== Schizosaccharomyces pombe aes1 (Antisense-enhancing sequence 1) ==

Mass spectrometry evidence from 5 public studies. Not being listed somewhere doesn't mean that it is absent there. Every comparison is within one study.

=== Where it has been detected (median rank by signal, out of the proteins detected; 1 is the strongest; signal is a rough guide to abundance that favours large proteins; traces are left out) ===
- cultured cells [rank 690 of 1800 (4 studies, 270 to 720)]

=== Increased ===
- phosphate starvation for 12 h vs phosphate-replete medium — culture medium of Schizosaccharomyces pombe cells grown in defined synthetic medium for 12 h — 3.6-fold (n=3)

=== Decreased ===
- thiamine (5 h, slp1 repression) vs 0 h — fission yeast p41-nmt1:slp1 cells grown in EMM — 2.2-fold (n=4)